Helicobacter pylori rpsE (Small ribosomal subunit protein uS5) [P66573]

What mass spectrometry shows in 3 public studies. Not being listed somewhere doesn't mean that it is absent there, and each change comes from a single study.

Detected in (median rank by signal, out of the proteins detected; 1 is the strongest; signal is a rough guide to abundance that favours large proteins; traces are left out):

  cultured cells — rank 130 of 1100 (3 studies, 120 to 270)

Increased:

  shaving supernatant of live Helicobacter pylori strain J99 cells; trypsin shaving vs no trypsin, 10 min, unfixed cells: 3.6-fold (n=4)
  shaving supernatant of live Helicobacter pylori strain J99 cells; trypsin shaving vs no trypsin, 20 min, unfixed cells: 3.7-fold (n=4)
  shaving supernatant of live Helicobacter pylori strain J99 cells; trypsin shaving vs no trypsin, 30 min, unfixed cells: 5.3-fold (n=4)
  shaving supernatant of live Helicobacter pylori strain J99 cells; trypsin shaving vs no trypsin, 10 min, PFA-fixed cells: 2.7-fold (n=4)
  shaving supernatant of live Helicobacter pylori strain J99 cells; trypsin shaving vs no trypsin, 30 min, PFA-fixed cells: 1.7-fold (n=4)